MCT7 (Tryptase), Sus scrofa

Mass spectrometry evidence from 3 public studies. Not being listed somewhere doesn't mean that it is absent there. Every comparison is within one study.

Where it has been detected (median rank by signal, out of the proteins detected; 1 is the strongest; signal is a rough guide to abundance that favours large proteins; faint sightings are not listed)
• lung [no. 610 of 6100 (1 study)]
• proximal colon [no. 1300 of 3500 (1 study)]
• lung lower lobe [no. 1900 of 3200 (1 study)]
• lung upper lobe [no. 2000 of 2900 (1 study)]
• cecum [no. 2400 of 3500 (1 study)]